**Helicase SRCAP (SRCAP) in Sus scrofa**

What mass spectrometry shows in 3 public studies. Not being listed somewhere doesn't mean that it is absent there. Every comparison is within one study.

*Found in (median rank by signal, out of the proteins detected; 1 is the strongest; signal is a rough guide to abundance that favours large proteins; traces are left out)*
* granulosa cells	no. 2500 of 4300 (1 study)
* pancreatic ductal organoids	no. 4400 of 8300 (1 study)
* endometrium	no. 3500 of 5100 (1 study)